Title: Pseudomonas aeruginosa PA14_27470 (Putative zinc carboxypeptidase)

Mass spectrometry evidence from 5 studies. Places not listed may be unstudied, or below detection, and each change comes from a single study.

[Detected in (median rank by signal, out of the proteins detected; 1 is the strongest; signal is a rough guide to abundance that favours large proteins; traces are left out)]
* cultured cells	no. 1600 of 2700 (3 studies, 1400 to 1800)

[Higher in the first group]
* transition to carbon starvation (immediately after switch) vs 48 h nitrogen starvation, in Pseudomonas aeruginosa UCBPP-PA14 cells in MOPS minimal medium: 2.6× (n=4)
* 24 h carbon starvation (after nitrogen starvation) vs 48 h nitrogen starvation, in Pseudomonas aeruginosa UCBPP-PA14 cells in MOPS minimal medium: 2× (n=4)
* nutrient-replete growth vs 48 h nitrogen starvation, in Pseudomonas aeruginosa UCBPP-PA14 cells in MOPS minimal medium: 7.6× (n=4)

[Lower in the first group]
* 10 µM calprotectin vs untreated, in Pseudomonas aeruginosa PA14 cells grown in metal-replete chemically defined medium: 3.1× (n=5)